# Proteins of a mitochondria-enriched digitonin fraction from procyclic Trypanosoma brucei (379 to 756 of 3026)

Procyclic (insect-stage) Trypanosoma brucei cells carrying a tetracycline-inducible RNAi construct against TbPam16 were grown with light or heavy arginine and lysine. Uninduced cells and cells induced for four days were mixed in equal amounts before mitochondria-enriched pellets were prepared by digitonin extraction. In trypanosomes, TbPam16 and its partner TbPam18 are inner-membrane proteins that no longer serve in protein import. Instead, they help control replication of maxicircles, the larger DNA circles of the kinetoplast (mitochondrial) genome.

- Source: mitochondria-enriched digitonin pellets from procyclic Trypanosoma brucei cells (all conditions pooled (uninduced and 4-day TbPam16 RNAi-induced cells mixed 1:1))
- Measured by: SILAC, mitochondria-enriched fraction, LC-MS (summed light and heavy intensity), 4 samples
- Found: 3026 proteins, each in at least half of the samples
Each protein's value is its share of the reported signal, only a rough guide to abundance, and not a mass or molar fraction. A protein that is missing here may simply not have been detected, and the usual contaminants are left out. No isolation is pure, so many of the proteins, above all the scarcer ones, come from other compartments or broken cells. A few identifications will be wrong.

- Tb927.11.4460, ALBA-Domain Protein (ALBA1): 0.046%
- Tb927.10.1090, 40S ribosomal protein S23, putative (RPS23): 0.045%
- Tb927.6.4440, hypothetical protein, conserved: 0.045%
- Tb927.11.6040, hypothetical protein, conserved: 0.045%
- Tb927.9.15090, cytosolic coat protein, putative: 0.045%
- Tb927.4.4990, ubiquinol-cytochrome c reductase, putative: 0.044%
- Tb927.3.4500, fumarate hydratase, class I (FHc): 0.044%
- Tb927.7.3410, centrin, putative: 0.044%
- Tb927.10.5770, valosin-containing protein homolog,Transitional endoplasmic reticulum ATPase, putative (VCP): 0.044%
- Tb927.6.4370, eukaryotic translation initiation factor 3 subunit 7-like protein: 0.043%
- Tb927.2.3180, kinetoplast polyadenylation/uridylation factor 1 (PPR1): 0.043%
- Tb927.9.8130, nascent polypeptide associated complex subunit, putative: 0.043%
- Tb927.10.14490, hypothetical protein, conserved: 0.043%
- Tb927.4.1360, hypothetical protein, conserved: 0.043%
- Tb927.11.15550, NADH-cytochrome b5 reductase, putative (B5R): 0.043%
- Tb927.11.600, hypothetical protein, conserved: 0.043%
- Tb927.10.9190, isoleucyl-tRNA synthetase, putative (IleRS): 0.043%
- Tb927.7.190, thimet oligopeptidase A, putative,metallo- peptidase, Clan MA(E) Family M3, putative (OPA): 0.042%
- Tb927.10.6190, aldehyde dehydrogenase, putative (ALDH): 0.042%
- Tb927.3.1010, hypothetical protein, conserved: 0.042%
- Tb927.8.4330, small GTP-binding protein Rab11 (RAB11): 0.042%
- Tb927.10.4880, hypothetical protein, conserved: 0.042%
- Tb927.10.4850, hypothetical protein, conserved: 0.042%
- Tb927.5.1470, NADH-cytochrome b5 reductase, putative (B5R): 0.042%
- Tb927.10.2770, eukaryotic translation initiation factor 5, putative: 0.042%
- Tb927.10.3940, 40S ribosomal protein S3A, putative: 0.041%
- TB927.1.2100, calpain-like cysteine peptidase, putative,cysteine peptidase, Clan CA, family C2, putative: 0.041%
- Tb927.10.5480, 60S ribosomal protein L24, putative: 0.041%
- Tb927.6.2010, hypothetical protein, conserved: 0.041%
- Tb927.6.3630, sphingosine 1-phosphate lyase, putative (SPL): 0.041%
- Tb927.2.4110, mitochondrial processing peptidase alpha subunit, putative,metallo-peptidase, Clan ME, Family M16: 0.041%
- Tb927.9.9630, hypothetical protein, conserved: 0.041%
- Tb927.11.5180, hypothetical protein, conserved: 0.041%
- TB927.1.1000, developmentally regulated phosphoprotein: 0.041%
- Tb927.4.870, dynein heavy chain, putative: 0.041%
- Tb927.11.880, cyclophilin a,cyclophilin type peptidyl-prolyl cis-trans isomerase (CYPA): 0.041%
- Tb927.8.8180, mitochondrial RNA binding complex 1 subunit (MRB8180): 0.041%
- TB927.1.4420, ABC transporter, putative: 0.04%
- Tb927.10.6370, 60S ribosomal proteins L37, putative: 0.04%
- Tb927.11.15150, 1-acyl-sn-glycerol-3-phosphate acyltransferase, putative: 0.04%
- Tb927.10.13430, citrate synthase, putative: 0.04%
- Tb927.2.5800, sedoheptulose-1,7-bisphosphatase (SBPase): 0.04%
- Tb927.10.6640, COP-coated vesicle membrane protein erv25 precursor, putative,ER--golgi transport protein erv25 precursor, putative: 0.04%
- Tb927.9.8990, hypothetical protein, conserved: 0.04%
- Tb11.v5.0537, polyubiquitin, putative: 0.039%
- Tb927.8.1190, hypothetical protein, conserved: 0.039%
- Tb927.5.3090, hypothetical protein, conserved: 0.039%
- Tb927.8.6080, hypothetical protein, conserved: 0.039%
- Tb11.0840, Uncharacterized protein: 0.039%
- Tb927.11.10510, ubiquinone biosynthesis methyltransferase, putative: 0.039%
- Tb927.7.280, cyclophilin-type peptidyl-prolyl cis-trans isomerase, putative (PPIase): 0.039%
- Tb927.11.6440, hypothetical protein, conserved: 0.039%
- Tb927.4.4910, 3,2-trans-enoyl-CoA isomerase, mitochondrial precursor, putative: 0.039%
- Tb927.10.5840, translation elongation factor 1-beta, putative: 0.038%
- Tb927.10.660, 2-oxoisovalerate dehydrogenase alpha subunit, putative: 0.038%
- Tb927.3.1590, mitochondrial RNA binding complex 1 subunit (MRB1590): 0.038%
- Tb927.10.9820, mitochondrial intermediate peptidase, putative,metallo-peptidase, Clan MA(E) Family M3: 0.038%
- Tb927.9.12500, hypothetical protein, conserved: 0.038%
- Tb927.5.1160, hypothetical protein, conserved: 0.038%
- Tb927.11.2500, carboxypeptidase, putative,metallo-peptidase, Clan MA(E) Family M32: 0.038%
- Tb927.10.3570: 0.038%
- Tb927.3.4920, LETM1 and EF-hand domain-containing protein 1, putative: 0.037%
- Tb927.10.4280, hypothetical protein, conserved: 0.037%
- Tb927.2.340, retrotransposon hot spot protein 4 (RHS4), putative: 0.037%
- Tb927.10.280, cytochrome oxidase subunit VI (COXVI): 0.037%
- Tb927.10.2350, pyruvate dehydrogenase complex E3 binding protein, putative: 0.037%
- Tb927.11.11220, dynein heavy chain, putative: 0.037%
- Tb05.5K5.130, paraflagellar rod component par4, putative: 0.037%
- Tb927.11.7900, mitochondrial RNA binding protein,RBP16,RNA- binding protein of 16 kDa (RBP16): 0.037%
- Tb927.8.1740, hypothetical protein, conserved: 0.036%
- Tb927.4.2530, hypothetical protein, conserved: 0.036%
- Tb927.8.5640, hypothetical protein, conserved: 0.036%
- Tb927.7.990, chaperone protein DNAj, putative: 0.036%
- Tb927.10.5760, adenylate kinase, putative: 0.036%
- Tb927.10.4240, hypothetical protein, conserved: 0.036%
- Tb927.10.3380, 60S acidic ribosomal protein P2, putative: 0.036%
- Tb927.11.15900, 60S ribosomal protein L27, putative: 0.035%
- Tb927.11.6980, hypothetical protein, conserved: 0.035%
- Tb927.3.2670, hypothetical protein, conserved: 0.035%
- Tb927.9.10010, chaperone protein DNAj, putative: 0.035%
- Tb927.9.3590, monothiol glutaredoxin, putative: 0.035%
- Tb927.10.7090, alternative oxidase (AOX): 0.035%
- TB927.1.4050, protein phosphatase with EF-Hand domains (PPEF),ser/thr protein phosphatase, putative: 0.035%
- Tb927.5.2570, translation initiation factor, putative (EIF3B): 0.035%
- Tb927.6.4500, hypothetical protein, conserved: 0.035%
- Tb927.11.6590, aminopeptidase, putative,metallo-peptidase, Clan MF, Family M17: 0.034%
- Tb11.v5.0713, retrotransposon hot spot (RHS) protein, putative: 0.034%
- Tb927.9.8880, actin A: 0.034%
- Tb927.10.8730, hypothetical protein, conserved: 0.034%
- Tb927.10.830, adenylate kinase, putative: 0.034%
- Tb927.2.5160, chaperone protein DNAj, putative: 0.034%
- Tb927.4.3060, hypothetical protein, conserved: 0.034%
- Tb927.2.2970, mitochondrial carrier protein (MCP13): 0.034%
- Tb927.3.4760, dynamin, putative,vacuolar sortin protein 1, putative: 0.034%
- Tb927.9.9100, hypothetical protein, conserved: 0.034%
- Tb927.10.2190, hypothetical protein, conserved: 0.033%
- Tb927.7.6910, hypothetical protein, conserved: 0.033%
- Tb927.10.9970, hypothetical protein, conserved: 0.033%
- Tb927.7.1790, Adenine phosphoribosyltransferase, putative: 0.033%
- Tb927.3.3460, hypothetical protein, conserved: 0.033%
- Tb927.8.2460, hypothetical protein, conserved: 0.033%
- Tb927.11.16510, hypothetical protein, conserved: 0.033%
- Tb927.11.4480, radial spoke protein RSP4/6, putative: 0.033%
- Tb927.10.3650, NADH-dependent fumarate reductase, putative: 0.033%
- Tb927.7.5230, lanosterol synthase: 0.033%
- Tb927.4.720, hypothetical protein, conserved: 0.032%
- Tb927.2.6090, 60S ribosomal protein L44,ribosomal protein L36a.e (RPL44): 0.032%
- Tb927.11.10030, 60S ribosomal protein L29, putative: 0.032%
- Tb927.3.4390, dihydrolipoamide dehydrogenase, putative (GCVL-1): 0.032%
- Tb927.8.3690, isocitrate dehydrogenase: 0.032%
- Tb927.8.1600, lysyl-tRNA synthetase, putative: 0.032%
- Tb927.7.2710, NADH-cytochrome b5 reductase, putative: 0.032%
- Tb927.10.560, 40S ribosomal proteins S11, putative: 0.032%
- Tb927.11.13230, hypothetical protein, conserved: 0.032%
- Tb927.11.8160, dynein heavy chain, putative: 0.032%
- Tb927.11.13140, cytochrome oxidase subunit X (COXX): 0.031%
- Tb927.2.2160, paraflagellar rod component, putative (PFC11): 0.031%
- Tb927.7.5340, hypothetical protein, conserved: 0.031%
- Tb927.10.2240, hypothetical protein, conserved: 0.031%
- Tb927.11.11380, hypothetical protein, conserved: 0.031%
- Tb927.8.1510, ATP-dependent DEAD/H RNA helicase, putative: 0.031%
- Tb927.7.5480, dihydrofolate reductase-thymidylate synthase (DHFR-TS): 0.031%
- Tb927.10.14140, pyruvate kinase 1 (PYK1): 0.031%
- Tb927.10.10610, protein tyrosine phosphatase, putative: 0.031%
- Tb927.4.2310, asparaginyl-tRNA synthetase, putative: 0.031%
- Tb927.7.240, 40S ribosomal protein S33, putative: 0.031%
- Tb927.7.4070, calpain-like cysteine peptidase, putative,cysteine peptidase, Clan CA, family C2, putative: 0.031%
- Tb927.10.15350, histone H3 variant (h3vaR): 0.03%
- Tb927.10.4640, eukaryotic translation initiation factor 3 subunit L, putative: 0.03%
- Tb927.8.7100, acetyl-CoA carboxylase: 0.03%
- Tb927.2.5660, adenylate kinase, putative (ADKA): 0.03%
- Tb927.11.12850, oligopeptidase b,serine peptidase, clan SC, family S9A-like protein (OPB): 0.03%
- Tb927.5.2560, hypothetical protein, conserved: 0.03%
- Tb927.9.6130, calmodulin, putative: 0.03%
- Tb927.11.5220, chaperone protein DNAj, putative: 0.03%
- Tb927.10.7100, delta-4 fatty acid desaturase: 0.029%
- Tb927.4.4070, mevalonate kinase, putative: 0.029%
- Tb927.9.2320, hypothetical protein, conserved: 0.029%
- Tb927.11.9450, cyclophilin type peptidyl-prolyl cis-trans isomerase, putative (PPIase): 0.029%
- Tb927.10.14770, protein kinase, putative: 0.029%
- Tb927.10.12260, cytosolic nonspecific dipeptidase, putative,peptidase (M20/M25/M40 family), putative: 0.029%
- Tb927.11.1540, isovaleryl-coA dehydrogenase, putative: 0.029%
- Tb927.11.4610, protein kinase A regulatory subunit (PKA-R): 0.029%
- Tb927.6.3840, reticulon domain protein: 0.029%
- Tb927.11.14950, zinc finger protein 2 (ZFP2): 0.029%
- Tb927.8.1420, acyl-CoA dehydrogenase, mitochondrial precursor, putative: 0.029%
- Tb927.7.2170, hypothetical protein, conserved: 0.029%
- Tb927.11.9700, nascent polypeptide associated complex alpha subunit, putative: 0.029%
- Tb927.11.2670, Nucleoporin (TbNup59): 0.029%
- Tb927.7.2190, hypothetical protein, conserved: 0.029%
- Tb927.11.14100: 0.029%
- Tb927.7.3740, hypothetical protein, conserved: 0.028%
- Tb927.6.2640, importin alpha subunit, putative (TbKap60): 0.028%
- TB927.1.3010, mRNA processing protein, putative: 0.028%
- REH2, RNA editing associated helicase 2: 0.028%
- Tb927.2.3780, translation initiation factor IF-2, putative: 0.028%
- Tb927.4.560, Cytoplasmic dynein 2 heavy chain (DYNC2H1), putative: 0.028%
- Tb927.10.8020, prolyl oligopeptidase, putative,serine peptidase clan SC, family S9A, putative (POP): 0.028%
- Tb927.10.14010, hypothetical protein, conserved: 0.028%
- Tb927.7.6360, histone H2A variant (h2aZ): 0.028%
- Tb927.8.4820, eukaryotic translation initation factor 4 gamma, putative: 0.028%
- Tb927.7.3960, 50S ribosomal protein L16, putative: 0.028%
- Tb927.6.3050, aldehyde dehydrogenase family, putative: 0.028%
- Tb927.9.5890, solanesyl-diphosphate synthase, putative: 0.027%
- Tb927.9.9860, hypothetical protein, conserved: 0.027%
- Tb927.10.8290, eukaryotic translation initiation factor 3 subunit 8, putative: 0.027%
- Tb927.2.4130, enoyl-CoA hydratase/Enoyl-CoA isomerase/3-hydroxyacyl-CoA dehydrogenase, putative: 0.027%
- Tb927.3.2490, hypothetical protein, conserved: 0.027%
- Tb927.10.4000, methylglutaconyl-CoA hydratase, mitochondrial precursor, putative: 0.027%
- Tb927.11.9890, signal recognition particle receptor alpha subunit, putative: 0.027%
- Tb927.11.12530, hypothetical protein, conserved: 0.027%
- Tb927.8.2770, insulin receptor,Ryanodine receptor: 0.027%
- Tb927.10.5030, ubiquitin/ribosomal protein S27a, putative: 0.027%
- Tb927.8.7170, inositol polyphosphate 1-phosphatase, putative: 0.027%
- Tb927.11.3730, leucyl-tRNA synthetase, putative (LeuRS): 0.027%
- Tb927.6.1040, cysteine peptidase precursor,cysteine peptidase, Clan CA, family C1, Cathepsin L-like (CP): 0.027%
- Tb927.7.1920, paraflagellar rod component, putative (PFC5): 0.027%
- Tb927.4.1020, serine-palmitoyl-CoA transferase, putative: 0.027%
- Tb927.11.15230, cytosolic coat protein, putative: 0.027%
- Tb927.11.15100: 0.027%
- Tb927.11.1250, kinteoplast poly(A) polymerase complex 1 subunit,mitochondrial edited mRNA stability factor 1 subunit: 0.027%
- Tb11.v5.0394, hypothetical protein, conserved: 0.026%
- Tb927.10.13510, zinc metallopeptidase, putative: 0.026%
- Tb927.11.6230, pretranslocation protein, alpha subunit, putative,SEC61-like (pretranslocation process) protein, putative: 0.026%
- Tb927.7.3980, immunodominant antigen, putative,tc40 antigen-like: 0.026%
- Tb927.10.1730, hypothetical protein, conserved: 0.026%
- Tb927.8.740, nucleolar RNA-binding protein (Nopp44/46): 0.026%
- Tb927.6.2550, RNA-binding protein, putative (TRRM2): 0.026%
- Tb927.9.2520, microtubule- associated protein (GB4): 0.026%
- Tb927.10.14790, aminopeptidase, putative,metallo-peptidase, Clan MG, Family M24: 0.026%
- Tb927.7.2410, hypothetical protein, conserved: 0.026%
- Tb927.3.5060, hypothetical protein, conserved: 0.026%
- Tb927.11.14880, paraflagellar rod component, putative (PFC9): 0.026%
- Tb927.7.2390, hypothetical protein, conserved: 0.026%
- Tb927.11.1890, hypothetical protein, conserved: 0.026%
- Tb927.10.10830: 0.026%
- Tb927.10.4080, hypothetical protein, conserved: 0.025%
- Tb11.1390, Transmembrane protein: 0.025%
- Tb927.3.3300, hypothetical protein, conserved: 0.025%
- Tb927.8.2000, cyclophilin, putative (NCP1): 0.025%
- GSK3, Glycogen synthase kinase 3: 0.025%
- Tb927.9.3560, hypothetical protein, conserved: 0.025%
- Tb927.11.5970, phosphoinositide-specific phospholipase C, putative: 0.025%
- MKT1, Post-transcriptional regulator MKT1: 0.025%
- Tb927.2.1810, transcription silencer (ISWI): 0.025%
- Tb927.3.3690, flagellar radial spoke protein-like, putative: 0.025%
- Tb927.5.1780, hypothetical protein, conserved: 0.025%
- Tb927.3.2310: 0.025%
- Tb927.11.15860, L-Lysine transport protein, putative: 0.025%
- Tb927.11.12040, hypothetical protein, conserved: 0.025%
- Tb927.6.950, cysteinyl-tRNA synthetase, putative: 0.024%
- Tb927.9.10530, hypothetical protein, conserved: 0.024%
- Tb927.10.1450, hypothetical protein, conserved: 0.024%
- Tb927.11.11590, eukaryotic translation initiation factor, putative: 0.024%
- Tb927.5.1300, vacuolar proton translocating ATPase subunit A, putative: 0.024%
- Tb927.11.3650, adenylosuccinate synthetase, putative: 0.024%
- Tb927.3.1410, cytochrome oxidase subunit VII (COXVII): 0.024%
- Tb927.9.13740, ADP-ribosylation factor, putative: 0.024%
- Tb927.10.3280, 60S ribosomal proteins L38, putative: 0.024%
- Tb927.10.3200, U2 splicing auxiliary factor, putative (U2AF35): 0.024%
- Tb927.11.6630, 3-methylcrotonoyl-CoA carboxylase beta subunit, putative: 0.024%
- Tb927.8.810, radial spoke protein RSP9, putative: 0.024%
- Tb927.9.12770, hypothetical protein, conserved: 0.024%
- Tb927.5.4020, hypothetical protein: 0.024%
- Tb927.11.5840, Protein translation factor SUI1 homolog, putative: 0.023%
- Tb927.10.1490, hypothetical protein, conserved: 0.023%
- Tb927.11.15640, mitochondrial RNA binding complex 1 subunit,NUDIX hydrolase, conserved: 0.023%
- Tb927.9.15470, kinesin, putative: 0.023%
- Tb927.8.1570, hypothetical protein, conserved: 0.023%
- Tb927.11.840.1, unspecified product: 0.023%
- Tb927.11.10960, hypothetical protein, conserved: 0.023%
- Tb927.11.15370, hypothetical protein, conserved (TbKap123): 0.023%
- Tb927.8.1160, vacuolar-type Ca2 -ATPase, putative: 0.023%
- Tb927.11.14190, hypothetical protein, conserved: 0.023%
- Tb927.11.9530, 14-3-3-I protein: 0.023%
- Tb927.7.920, dynein heavy chain, putative: 0.023%
- Tb927.11.540, ABC transporter, putative (ABCB10): 0.023%
- Tb927.3.1820, mitochondrial RNA binding complex 1 subunit (MRB1820): 0.023%
- Tb927.3.5020, hypothetical protein, conserved: 0.023%
- Tb927.11.13250, eukaryotic translation initiation factor 2 gamma, putative (eIF-2-gamma): 0.023%
- Tb927.9.5100, cAMP-specific phosphodiesterase (PDEB2): 0.023%
- Tb927.10.6810, guanylate kinase, putative: 0.022%
- Tb927.2.4240, GTP binding protein, putative: 0.022%
- Tb927.8.7040, hypothetical protein, conserved: 0.022%
- Tb927.11.10540, hypothetical protein, conserved: 0.022%
- Tb927.8.560, hypothetical protein, conserved: 0.022%
- Tb927.11.2360, phenylalanyl-tRNA synthetase (beta subunit), putative: 0.022%
- Tb927.11.3120, nucleolar GTP-binding protein 1 (NOG1): 0.022%
- Tb927.4.450, coatomer alpha subunit, putative (TbCoatomerAlpha): 0.022%
- Tb927.4.2000, ruvB-like DNA helicase, putative,ATP-dependent DNA helicase, putative: 0.022%
- Tb927.11.12210, hypothetical protein, conserved: 0.022%
- Tb927.10.10420, monothiol glutaredoxin, putative: 0.022%
- Tb927.7.900, hypothetical protein, conserved: 0.022%
- Tb927.2.4400, hypothetical protein, conserved: 0.022%
- Tb927.11.5940, receptor-type adenylate cyclase GRESAG 4, putative: 0.022%
- Tb927.7.5700, hypothetical protein, conserved: 0.021%
- Tb927.2.5270, dynein heavy chain, putative: 0.021%
- Tb927.10.11030, hypothetical protein, conserved: 0.021%
- Tb927.10.8530, glucose transporter,glucose transporter 2A (THT2A): 0.021%
- Tb927.4.2700, hydroxymethylglutaryl-CoA synthase, putative: 0.021%
- Tb927.5.4040, hypothetical protein, conserved: 0.021%
- Tb927.9.9820, glyceraldehyde-3-phosphate dehydrogenase, putative: 0.021%
- Tb927.11.16550, zinc finger protein family member, putative (ZC3H46): 0.021%
- Tb927.6.4920, S-adenosylmethionine synthetase, putative (METK1): 0.021%
- Tb927.10.4330, 2-oxoisovalerate dehydrogenase beta subunit, mitochondrial precursor, putative: 0.021%
- Tb927.11.9640, glycyl-tRNA synthetase, putative: 0.021%
- Tb927.3.1680, hypothetical protein, conserved: 0.021%
- Tb927.6.4320, hypothetical protein, conserved: 0.021%
- Tb927.7.7410, oxidoreductase, putative: 0.021%
- Tb927.11.4680, hypothetical protein, conserved: 0.02%
- Tb927.7.6850, trans-sialidase (TbTS): 0.02%
- Tb927.11.3850, AMP deaminase, putative: 0.02%
- Tb927.11.13270, hypothetical protein, conserved: 0.02%
- Tb927.3.4100, hypothetical protein, conserved: 0.02%
- Tb927.10.190, 40S ribosomal protein S6, putative: 0.02%
- Tb927.3.3670, RNA-binding protein, putative (TRRM3): 0.02%
- Tb927.10.11760, pumilio/PUF RNA binding protein 6 (PUF6): 0.02%
- Tb927.7.4940, oligopeptidase B protein, putative,serine peptidase, clan SC, family S9A-like protein: 0.02%
- Tb927.10.12410, hypothetical protein, conserved: 0.02%
- Tb927.11.15130, chaperone protein DNAj, putative,heat shock protein-like protein, putative: 0.02%
- Tb927.8.4950, kinesin, putative: 0.02%
- Tb927.10.8930, paraflagellar rod component, putative (PFC18): 0.02%
- Tb927.5.960, hypothetical protein, conserved: 0.02%
- Tb927.9.12700, phospholipase A1, putative: 0.02%
- Tb927.9.4230, fatty acyl CoA synthetase 4 (ACS4): 0.02%
- Tb927.8.6440, RNA-binding protein, putative (RPB20): 0.02%
- Tb927.3.1030, RNA-binding protein (RPB28): 0.02%
- Tb927.10.1580, hypothetical protein, conserved: 0.02%
- Tb927.11.980, Nucleoporin (TbNup158): 0.02%
- Tb927.9.5960, succinate dehydrogenase, putative: 0.019%
- Tb927.6.1870, eukaryotic translation initiation factor 4e, putative: 0.019%
- Tb927.7.4970, glutamine synthetase, putative: 0.019%
- Tb927.11.510, RNA-binding protein, UBP2 (UBP2): 0.019%
- Tb927.10.14510, hypothetical protein, conserved: 0.019%
- Tb927.10.4760, hypothetical protein, conserved: 0.019%
- Tb927.3.720, zinc finger protein 2, putative (ZFP3): 0.019%
- Tb927.7.4060, calpain-like cysteine peptidase, putative,cysteine peptidase, Clan CA, family C2, putative: 0.019%
- Tb927.6.2320, hypothetical protein, conserved: 0.019%
- Tb927.6.4670, MORN repeat-containing protein (TbMORN1): 0.019%
- Tb927.9.5730, nucleosome assembly protein-like protein: 0.019%
- Tb927.9.4500, heat shock protein, putative,HSP70-like protein: 0.019%
- Tb927.7.6260, hypothetical protein, conserved: 0.019%
- Tb927.11.3900, glycosyltransferase family-like protein, putative: 0.019%
- Tb927.4.470, snoRNP protein GAR1, putative: 0.019%
- Tb927.11.1560, 1,2-Dihydroxy-3-keto-5-methylthiopentene dioxygenase, putative: 0.019%
- Tb927.7.7440, hypothetical protein, conserved: 0.019%
- Tb927.9.7550, adenylosuccinate lyase, putative (ASL): 0.019%
- Tb927.3.4630, UDP-glucose:glycoprotein glucosyltransferase, putative: 0.019%
- Tb927.8.750, nucleolar RNA-binding protein, putative: 0.019%
- Tb927.4.4040, hypothetical protein, conserved: 0.019%
- Tb927.10.170, pseudouridine synthase, Cbf5p: 0.019%
- Tb927.11.3860, hypothetical protein, conserved: 0.018%
- Tb927.11.7350, histone H2B variant, putative (H2BVAR): 0.018%
- Tb927.8.3300, hypothetical protein, conserved: 0.018%
- Tb927.10.13720, RNA-binding protein, putative (RBP29): 0.018%
- Tb927.10.14700, hypothetical protein, conserved: 0.018%
- Tb927.6.1470, hypothetical protein, conserved: 0.018%
- Tb927.9.12320, cystathione gamma lyase, putative: 0.018%
- Tb927.3.960, protein transport protein Sec61 gamma subunit, putative: 0.018%
- Tb927.1.1240, cytidine triphosphate synthase, putative: 0.018%
- Tb927.5.3010, MRB1-associated protein, putative,guide RNA binding protein, putative: 0.018%
- Tb927.7.5110, hypothetical protein, conserved: 0.018%
- Tb927.10.8590, flagellum transition zone component (FTZC): 0.018%
- Tb927.11.10150, hypothetical protein, conserved: 0.018%
- Tb927.11.6870, 14-3-3 protein: 0.018%
- Tb927.6.2090, hypothetical protein, conserved: 0.018%
- Tb927.10.5930, protein kinase, putative: 0.018%
- Tb927.10.9890, hypothetical protein, conserved: 0.018%
- Tb927.7.3050, hypothetical protein, conserved: 0.018%
- Tb927.6.3150, Hydin: 0.018%
- Tb927.4.4620, cytochrome oxidase subunit VIII (COXVIII): 0.018%
- Tb927.5.285b, receptor-type adenylate cyclase GRESAG 4, putative,adenylyl cyclase, putative: 0.018%
- Tb927.11.11780, acyl-CoA dehydrogenase, putative: 0.018%
- Tb927.6.5090, hypothetical protein, conserved: 0.018%
- Tb927.8.4580, hypothetical protein, conserved: 0.018%
- Tb927.4.3160, dihydroxyacetone phosphate acyltransferase, putative (DAT): 0.018%
- Tb927.8.1440, maoC-like dehydratase, putative: 0.018%
- Tb927.11.7020, proteasome alpha 7 subunit, putative (PSA4): 0.018%
- Tb927.9.4210, fatty acyl CoA synthetase 3 (ACS3): 0.018%
- Tb927.10.14950, RNA binding protein, putative,zinc finger protein family member, putative (ZC3H40): 0.018%
- Tb927.4.3300, mitochondrial ATP-dependent zinc metallopeptidase, putative,metallo-peptidase, Clan MA(E) Family M41: 0.017%
- Tb927.10.5450, nucleoplasmin-like protein (NLP): 0.017%
- Tb927.3.4820, acyltransferase, putative: 0.017%
- Tb927.1.3830, glucose-6-phosphate isomerase, glycosomal (PGI): 0.017%
- Tb927.11.14070, protein kinase, putative: 0.017%
- Tb927.10.8780, hypothetical protein, conserved: 0.017%
- Tb927.7.3430, cyclophilin-type peptidyl-prolyl cis-trans isomerase, putative (PPIase): 0.017%
- Tb927.10.5880, Proteophosphoglycan, putative: 0.017%
- Tb927.9.10470, hypothetical protein, conserved: 0.017%
- Tb927.11.3030, phosphoribosylpyrophosphate synthetase, putative (PRS): 0.017%
- Tb927.10.510, hypothetical protein, conserved: 0.017%
- Tb927.9.9000, isopentenyl-diphosphate delta-isomerase (type II), putative: 0.017%
- Tb927.8.5780, phosphatase of regenerating liver-type phosphatase, putative: 0.017%
- Tb927.6.4480, valyl-tRNA synthetase, putative (ValRS): 0.017%
- Tb927.4.4700, hypothetical protein, conserved: 0.017%
- Tb927.11.9400, hypothetical protein, conserved: 0.017%
- Tb927.3.2900, eukaryotic initiation factor 2a, putative: 0.017%
- Tb927.11.2580, hypothetical protein, conserved: 0.017%
- Tb927.2.4550, FtsJ cell division protein, putative: 0.017%
- Tb09.v4.0067, retrotransposon hot spot protein, pseudogene,chrIX additional, unordered contigs: 0.017%
- Tb927.9.2390, hypothetical protein, conserved: 0.017%
- Tb927.5.1880, Ecotin-like protein 2: 0.017%
- Tb11.02.5390, mRNA processing protein, putative: 0.017%
- Tb927.6.1880, aspartyl-tRNA synthetase, putative: 0.017%
- Tb927.4.410: 0.017%
- Tb927.10.6880, glyceraldehyde 3-phosphate dehydrogenase, cytosolic (GAP): 0.017%
- Tb927.9.15190, ribosomal protein L15, putative: 0.017%
- Tb927.11.2540, hypothetical protein, conserved: 0.017%
- Tb927.6.4000, small glutamine-rich tetratricopeptide repeat protein, putative (SGT): 0.016%
- TB927.1.4490, acetyltransferase, putative: 0.016%
- Tb927.11.2930, hypothetical protein, conserved: 0.016%
- Tb927.10.11870, mitochondrial RNA binding protein (MRB11870): 0.016%
- Tb927.11.4780, pyruvate dehydrogenase (lipoamide) kinase, putative: 0.016%
- Tb927.3.5370, hypothetical protein, conserved: 0.016%
- Tb927.10.730, ATP synthase, putative: 0.016%
- Tb927.9.2490, nucleolar protein (NOP66): 0.016%
- Tb927.9.9940: 0.016%
- Tb927.1.720, phosphoglycerate kinase (PGKA): 0.016%